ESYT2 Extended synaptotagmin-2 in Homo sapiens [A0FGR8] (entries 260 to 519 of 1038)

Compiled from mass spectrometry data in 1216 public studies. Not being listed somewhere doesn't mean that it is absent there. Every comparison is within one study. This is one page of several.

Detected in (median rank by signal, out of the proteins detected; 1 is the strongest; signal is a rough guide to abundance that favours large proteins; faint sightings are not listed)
- breast tumor  #1200 of 4400 (6 studies, 920 to 1600)
- pancreatic islets  #1400 of 5800 (2 studies, 1200 to 1500)
- lymphoma cell lines  #1700 of 9100 (1 study)
- CD8+ T cells  #930 of 2600 (3 studies, 860 to 1600)
- glioma stem cells  #1500 of 7000 (3 studies, 910 to 7000)
- iPSC-derived astrocytes  #1500 of 6800 (4 studies, 440 to 2200)
- HFFF-TERT fibroblasts (Homo sapiens with human cytomegalovirus)  #1400 of 5800 (1 study)
- mesenchymal stem cells  #1300 of 4800 (4 studies, 870 to 1900)
- HFFF-TERT fibroblasts (Homo sapiens with Vaccinia virus)  #1500 of 6900 (2 studies, 1400 to 1700)
- mesangial cells  #1500 of 6800 (1 study)
- HBEC3-KT cells  #1300 of 4600 (1 study)
- CD4+ CAR-T cells  #1300 of 5100 (1 study)
- kidney tubulointerstitium  #1500 of 6800 (1 study)
- PC-3 cells  #1400 of 5800 (10 studies, middle half 1100 to 2300)
- SW1990 cells  #1600 of 7000 (1 study)
- kidney endothelial cells  #1700 of 8500 (1 study)
- RT-112 cells  #950 of 2600 (1 study)
- brain microvascular endothelial cells  #1300 of 4900 (5 studies, 1100 to 2000)
- 1BR3-hTERT cells  #1600 of 7400 (1 study)
- BJ fibroblasts  #940 of 2500 (1 study)
- Ishikawa cells  #1400 of 5400 (2 studies, 1200 to 1600)
- iPSC-derived neural cells  #1700 of 8300 (1 study)
- HFFF2 cells (Homo sapiens with Human betaherpesvirus 5)  #1600 of 6800 (1 study)
- trophoblast stem cells  #1400 of 5200 (2 studies, 740 to 2000)
- liver spheroids  #1500 of 5900 (1 study)
- HUVEC  #1500 of 6300 (6 studies, 1000 to 2200)
- NCH82 cells  #960 of 2600 (1 study)
- hTERT RPE-1 cells  #1600 of 7100 (3 studies, 790 to 2200)
- PEER cells  #1100 of 3400 (1 study)
- myoblasts  #980 of 2700 (2 studies, 870 to 1100)
- U251 cells  #1400 of 5400 (3 studies, 1000 to 2000)
- MCF-7 cells  #1300 of 4600 (31 studies, middle half 910 to 1700)
- HT-29 cells  #1600 of 7500 (5 studies, 600 to 2800)
- femoral artery  #1200 of 3600 (1 study)
- RPE1 cells  #1300 of 4600 (3 studies, 840 to 2000)
- PSN1 cells  #1800 of 8900 (1 study)
- OE19 cells  #1100 of 3200 (1 study)
- A375 cells  #1500 of 6000 (13 studies, middle half 1200 to 2200)
- OECM-1 cells  #1600 of 6700 (1 study)
- skeletal muscle  #1200 of 4200 (5 studies, 1100 to 3200)
- ovarian clear cell carcinoma cells  #1500 of 6100 (1 study)
- lung endothelial cells  #1800 of 8500 (1 study)
- glomerulus  #830 of 1800 (4 studies, 660 to 960)
- gingival fibroblasts (Homo sapiens with Human alphaherpesvirus 1)  #1400 of 5200 (1 study)
- NCI-H23 cells  #1400 of 5400 (2 studies, 1400 to 1500)
- gastric tumor stroma  #770 of 1500 (1 study)
- colon submucosa/wall  #1100 of 3000 (1 study)
- exocrine pancreas  #1500 of 5800 (2 studies, 1200 to 1800)
- MOLT-16 cells  #1100 of 3400 (1 study)
- colon organoids  #1400 of 5400 (2 studies, 1100 to 1800)
- skin fibroblasts  #1200 of 3900 (8 studies, middle half 830 to 1400)
- U-87 MG cells  #1400 of 5200 (4 studies, 120 to 2200)
- SK-MEL-28 cells  #1600 of 7000 (2 studies)
- LM2 cells  #1700 of 7400 (1 study)
- medulloblastoma  #1700 of 7700 (2 studies, 1700 to 1800)
- fibroblastic foci  #880 of 2000 (2 studies, 860 to 910)
- 22Rv1 cells  #1400 of 5100 (8 studies, middle half 1000 to 2200)
- A549 cells  #1600 of 6300 (26 studies, middle half 1200 to 1800)
- Merkel cell carcinoma xenograft tumor (Homo sapiens with Mus musculus)  #2100 of 11000 (1 study)
- medulloblastoma tumor  #1800 of 8300 (1 study)
- MD55A3 cells  #1700 of 7700 (1 study)
- SW620 cells  #1600 of 6700 (4 studies, 1200 to 1700)
- adipocytes  #1200 of 3700 (2 studies, 960 to 1500)
- cardiac microtissue  #1100 of 3300 (1 study)
- SK-MEL-239 cells  #1400 of 4700 (1 study)
- giant cell tumor of bone cells  #1700 of 7000 (1 study)
- HSB-2 cells  #1200 of 3300 (1 study)
- A549 cells (Homo sapiens with Severe acute respiratory syndrome coronavirus 2)  #1300 of 4100 (4 studies, 910 to 1700)
- MelJuSo cells  #1400 of 5000 (2 studies, 1000 to 1800)
- PC-3 and PC-3M cells  #1000 of 2600 (1 study)
- KM12SM cells  #1600 of 6700 (1 study)
- placental villi  #1100 of 3200 (1 study)
- MKL-1 cells (Homo sapiens with Merkel cell polyomavirus)  #1300 of 3900 (1 study)
- astrocytes  #1300 of 4000 (3 studies, 710 to 1700)
- aortic endothelial cells  #1600 of 6100 (2 studies, 1200 to 2000)
- Hs 766T cells  #1100 of 2700 (1 study)
- Huh7 cells  #1700 of 7200 (11 studies, middle half 1500 to 2100)
- endometrial organoids  #660 of 1100 (1 study)
- Panc-1 cells  #1600 of 6600 (5 studies, 1300 to 2200)
- ACH-3P cells  #1000 of 2600 (1 study)
- UPMM3 cells  #1200 of 3200 (1 study)
- pancreatic tumor epithelium  #1100 of 3200 (1 study)
- lung tumor  #1400 of 4700 (5 studies, 560 to 2000)
- DKFZ-BT40 cells  #1500 of 5600 (1 study)
- glomeruli  #1300 of 3800 (2 studies, 1100 to 1500)
- NALM-6 cells  #1900 of 8100 (1 study)
- myotubes  #1000 of 2500 (3 studies, 910 to 1500)
- BT-474 cells  #1600 of 5800 (4 studies, 550 to 2300)
- kidney tubules  #1500 of 5000 (1 study)
- cerebral cortex  #1500 of 5500 (5 studies, 1400 to 2200)
- colon  #1400 of 4400 (7 studies, 1100 to 3000)
- esophagus  #1400 of 4600 (4 studies, 860 to 1900)
- cardiac endothelial cells  #1900 of 8400 (1 study)
- differentiated neurons  #1200 of 3200 (1 study)
- SW480 cells  #1700 of 6900 (7 studies, 1000 to 2500)
- SK-N-SH cells (Homo sapiens with West Nile virus)  #1200 of 3200 (1 study)
- liver endothelial cells  #1900 of 8400 (1 study)
- HaCaT cells  #1800 of 7100 (4 studies, 1600 to 3700)
- MCF7-TR cells  #750 of 1300 (1 study)
- iPSC-derived myoblasts  #1600 of 5700 (1 study)
- EBC-1 cells  #1500 of 5000 (2 studies, 1400 to 1600)
- SUP-T1 cells  #1100 of 2700 (2 studies)
- articular chondrocytes  #1800 of 7200 (1 study)
- HCT116 cells  #1600 of 5600 (30 studies, middle half 1300 to 1800)
- placental villi (Homo sapiens with Zika virus)  #1200 of 3200 (1 study)
- SK-OV-3 cells  #1400 of 4400 (4 studies, 610 to 2400)
- breast  #1400 of 4200 (4 studies, 1000 to 1600)
- pancreatic neuroendocrine neoplasm  #1800 of 7000 (1 study)
- NCI-H838 cells  #1200 of 3100 (1 study)
- skin  #1200 of 3400 (9 studies, middle half 1100 to 1500)
- Kasumi-1 cells  #1500 of 5000 (2 studies, 780 to 2200)
- A549-ACE2 cells  #1600 of 5700 (3 studies, 950 to 2100)
- blood neutrophils  #1300 of 3500 (10 studies, middle half 980 to 1300)
- blood outgrowth endothelial cells  #2000 of 8300 (1 study)
- A549-ACE2 cells (Homo sapiens with Severe acute respiratory syndrome coronavirus 2)  #1600 of 5700 (3 studies, 960 to 2100)
- Caco-2 cells  #1500 of 4900 (6 studies, 1300 to 2400)
- PeTa cells  #1300 of 3700 (1 study)
- HPB-ALL cells  #1200 of 3200 (1 study)
- MKN cells  #1000 of 2200 (1 study)
- SCaBER cells  #1600 of 5400 (1 study)
- temporal cortex  #1500 of 4800 (2 studies, 1400 to 1600)
- right atrium  #1600 of 5200 (2 studies, 1400 to 1700)
- HPAF-II cells  #1300 of 3800 (2 studies, 1300 to 1400)
- MM.1S cells  #1700 of 5900 (7 studies, 630 to 3500)
- pheochromocytoma cells  #1300 of 3600 (1 study)
- KM12C cells  #1800 of 6800 (1 study)
- HFE145 cells  #1100 of 2400 (1 study)
- SK-BR-3 cells  #1600 of 5600 (3 studies, 370 to 2500)
- amnion  #1000 of 2100 (1 study)
- MNT-1 cells  #1700 of 5800 (2 studies, 1000 to 2300)
- WaGa cells (Homo sapiens with Merkel cell polyomavirus)  #1400 of 4200 (1 study)
- olfactory mucosa  #1300 of 3300 (1 study)
- BT12 cells  #1100 of 2400 (1 study)
- SK-N-SH cells (Homo sapiens with Japanese encephalitis virus)  #1200 of 3200 (1 study)
- iPSC-derived astrocytes (Homo sapiens with JC polyomavirus)  #1900 of 7600 (1 study)
- NCI-H660 cells  #2200 of 9500 (1 study)
- pancreatic tumor  #1600 of 5100 (4 studies, 1000 to 2300)
- sensorimotor cortex  #1300 of 3200 (1 study)
- LS1034 cells  #2000 of 7900 (1 study)
- brain endothelial cells  #2100 of 8500 (1 study)
- iPSC-derived cardiac cells  #1800 of 6800 (1 study)
- cancer cell lines  #1900 of 6900 (2 studies, 690 to 3000)
- A549-ACE2 cells (Homo sapiens with Severe acute respiratory syndrome-related coronavirus)  #1700 of 5700 (1 study)
- SK-N-SH cells  #1300 of 3300 (1 study)
- Hep3B2.1-7 cells  #1800 of 6600 (1 study)
- pancreatic stroma  #1000 of 2000 (1 study)
- intermediate monocytes  #1400 of 4100 (1 study)
- pelvis  #1700 of 5400 (1 study)
- urinary bladder  #1500 of 4600 (1 study)
- SUM159PT cells  #1700 of 5600 (5 studies, 480 to 2500)
- hippocampus  #1500 of 4200 (3 studies, 1200 to 1700)
- macrophages  #1400 of 3600 (2 studies, 1000 to 1700)
- MFM223 and MDA-MB-231 cells  #1900 of 6900 (1 study)
- iPSC-derived macrophages  #1500 of 4500 (4 studies, 1100 to 2300)
- glioblastoma stem cells  #1200 of 2900 (2 studies, 720 to 1700)
- monocyte-derived macrophages  #1700 of 5700 (7 studies, 950 to 2300)
- induced hepatocytes  #1700 of 5900 (1 study)
- HFF-1 cells  #1600 of 4700 (4 studies, 1300 to 2100)
- meningioma  #1100 of 2100 (1 study)
- colon goblet cells  #1900 of 6800 (1 study)
- induced neurons  #2000 of 7600 (3 studies, 1900 to 2400)
- KARPAS-45 cells  #1300 of 3400 (1 study)
- anterior lens capsule  #1700 of 5500 (1 study)
- dermal lymphatic endothelial cells  #1600 of 4600 (1 study)
- middle temporal gyrus  #1300 of 3200 (1 study)
- HK-2 cells (Homo sapiens with Severe acute respiratory syndrome coronavirus 2)  #1500 of 4300 (1 study)
- cardiac fibroblasts  #1300 of 3200 (2 studies)
- liver metastasis  #1900 of 7000 (1 study)
- left atrium  #1700 of 5300 (1 study)
- OV231 cells  #2000 of 7200 (1 study)
- mammary xenograft tumor (Homo sapiens with Mus musculus)  #2100 of 8100 (1 study)
- skin organoid epidermis  #2000 of 7100 (1 study)
- substantia nigra  #1700 of 5000 (2 studies, 1600 to 1700)
- Expi293F cells  #1400 of 3400 (1 study)
- limbal epithelial stem cells  #1500 of 4100 (1 study)
- aortic valve  #1400 of 3800 (1 study)
- exocrine pancreas parenchyma  #1200 of 2500 (1 study)
- trophectoderm stem cells  #1300 of 3000 (1 study)
- MDA-MB-415 cells  #1500 of 4000 (1 study)
- ileum  #1400 of 3500 (1 study)
- vertebra  #1800 of 5700 (1 study)
- umbilical vein endothelial cells  #1800 of 5600 (4 studies, 1000 to 3400)
- SUIT-2 cells  #1200 of 2500 (1 study)
- HEL92.1.7 cells  #1800 of 5800 (1 study)
- neuroepithelial stem cells  #1300 of 3200 (1 study)
- interventricular septum  #1800 of 5400 (1 study)
- nasal epithelium ALI culture  #1600 of 4300 (1 study)
- nasal epithelium ALI culture (Homo sapiens with Severe acute respiratory syndrome coronavirus 2)  #1600 of 4300 (1 study)
- paraganglioma  #1400 of 3500 (1 study)
- epidermis  #1100 of 2300 (3 studies, 680 to 1400)
- ALL-SIL cells  #1400 of 3300 (1 study)
- pancreas  #1900 of 6200 (3 studies, 1400 to 2200)
- colorectal cancer organoids  #1900 of 6200 (3 studies, 1500 to 2100)
- CCRF-CEM cells  #1500 of 3600 (1 study)
- glioblastoma tumor  #1300 of 3100 (1 study)
- melanoma  #2100 of 7300 (3 studies, 530 to 3200)
- iPSC-derived neurons  #2100 of 7500 (4 studies, 1400 to 3300)
- skin tumor  #1900 of 6500 (1 study)
- SET-2 cells  #1900 of 5900 (1 study)
- brain  #1600 of 4500 (4 studies, 1400 to 2300)
- myocardium  #1900 of 6000 (1 study)
- SGBS preadipocytes  #1200 of 2600 (1 study)
- lung  #1300 of 3100 (9 studies, middle half 810 to 1400)
- aortic smooth muscle cells  #1800 of 5300 (1 study)
- A673 cells  #1900 of 5900 (2 studies, 1300 to 2400)
- right atrial appendage  #1500 of 3900 (1 study)
- K562 cells  #1900 of 6200 (20 studies, middle half 1400 to 2200)
- OKF6/TERT1 cells  #1600 of 4100 (1 study)
- DLD-1 cells  #1800 of 5600 (6 studies, 1200 to 2200)
- WI-38 cells  #1200 of 2500 (1 study)
- keratinocytes  #1600 of 4100 (6 studies, 1300 to 1900)
- skin-derived mast cells  #1600 of 4100 (1 study)
- pancreatic β-like cell spheroids  #1200 of 2400 (1 study)
- P12-ICHIKAWA cells  #1400 of 3300 (1 study)
- prostate cancer cells  #2100 of 7100 (3 studies, 560 to 2200)
- fibroblasts (Homo sapiens with Human betaherpesvirus 5)  #2000 of 6900 (1 study)
- HepAD38 cells  #1600 of 4400 (1 study)
- Caco-2 cells (Homo sapiens with Severe acute respiratory syndrome coronavirus 2)  #1800 of 5100 (4 studies, 1300 to 2700)
- mature scar  #930 of 1400 (1 study)
- Huh7 cells (Homo sapiens with Severe acute respiratory syndrome coronavirus 2)  #1900 of 5900 (2 studies, 1700 to 2100)
- T-REx-293 cells  #2100 of 7100 (2 studies, 1600 to 2500)
- tumor  #2000 of 6200 (1 study)
- adrenal medulla  #1200 of 2400 (1 study)
- vertebra bone marrow  #1800 of 5400 (1 study)
- monocytes  #1400 of 2900 (4 studies, 830 to 1800)
- breast cell lines  #1200 of 2300 (1 study)
- HFF cells infected with parasites (Toxoplasma gondii with Homo sapiens)  #1600 of 4000 (1 study)
- neutrophils  #1400 of 3100 (4 studies, 530 to 2100)
- kidney organoids  #1600 of 4200 (1 study)
- colorectal adenoma  #1800 of 5200 (2 studies, 1600 to 2100)
- iPSC-derived cardioids  #1700 of 4600 (1 study)
- patient-derived glioblastoma cells  #1600 of 4100 (1 study)
- MEL202 R625G-DEG cells  #2300 of 7900 (1 study)
- A2780 cells  #2000 of 6300 (2 studies, 1200 to 2900)
- MUTZ-3 cells  #1600 of 4200 (1 study)
- podocytes  #1300 of 2700 (2 studies, 1200 to 1400)
- thyroid gland  #1600 of 4100 (2 studies, 1500 to 1800)
- HSC-6 cells  #1500 of 3200 (1 study)
- SW480 and SW620 cells  #1600 of 3700 (1 study)
- RPTEC/TERT1 cells  #1500 of 3300 (2 studies, 1100 to 1900)
- epidermal keratinocytes  #1500 of 3400 (2 studies, 850 to 2100)
- Caki-2 cells  #1500 of 3300 (1 study)
- fibroblasts (Homo sapiens with Murine respirovirus)  #2200 of 7300 (1 study)
- iPSC-derived dopaminergic neurons  #2400 of 8800 (1 study)
- BT40 cells  #1800 of 4600 (1 study)
- SKOV3-IP1 cells  #2100 of 6300 (1 study)
- ovarian carcinoma  #1700 of 4400 (1 study)
- dermal microvascular endothelial cells  #2100 of 6700 (2 studies, 1800 to 2500)
- SD-1 cells  #2000 of 5700 (1 study)
- spleen  #1500 of 3200 (1 study)
- SiHa cells (Homo sapiens with Human papillomavirus type 16)  #1600 of 3900 (1 study)
- activated CD4+ T cells  #1500 of 3400 (1 study)
- oral squamous cell carcinoma  #1800 of 4600 (1 study)
- iPSC-derived cortical neurons  #1900 of 5500 (2 studies, 1100 to 2800)
- bone marrow plasma cells  #1800 of 4900 (2 studies, 1700 to 2000)
- triple-negative breast cancer cells  #1300 of 2300 (1 study)
- left ventricle  #1900 of 5000 (5 studies, 1500 to 2300)
- chronic lymphocytic leukemia cells  #1600 of 3800 (3 studies, 1400 to 2100)
- microglia  #2200 of 7200 (1 study)
- kidney cortex  #1800 of 4600 (2 studies)